## Dip-B, Dipeptidase B, isoform A, Drosophila melanogaster

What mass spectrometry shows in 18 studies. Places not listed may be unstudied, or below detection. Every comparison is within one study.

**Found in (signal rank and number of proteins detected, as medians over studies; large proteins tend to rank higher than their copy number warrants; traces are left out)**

- testis [#280 of 5700 (1 study)]
- larva [#340 of 5100 (2 studies, 300 to 380)]
- midgut [#220 of 1400 (3 studies, 160 to 220)]
- prepupa [#520 of 6900 (1 study)]
- S2R+ cells [#410 of 4200 (1 study)]
- embryo [#270 of 1600 (1 study)]
- head [#570 of 5300 (3 studies, 420 to 1100)]
- flight muscle [#410 of 2200 (1 study)]
- whole body [#540 of 3100 (3 studies, 480 to 790)]
- female reproductive tract [#980 of 1700 (1 study)]

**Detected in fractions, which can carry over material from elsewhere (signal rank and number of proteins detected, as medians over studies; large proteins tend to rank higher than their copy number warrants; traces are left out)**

- L2-4 cells, cytoplasm [#360 of 3300 (1 study)]
- brain, mitochondria [#340 of 2000 (1 study)]
- L2-4 cells, membranes [#580 of 3900 (1 study)]
- L2-4 cells, soluble nuclear extract [#800 of 3800 (1 study)]
- L2-4 cells, chromatin [#840 of 3400 (1 study)]

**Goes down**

- dissected guts of adult female Drosophila melanogaster | P. entomophila infection (16 h) vs uninfected | 1.8× (n=5)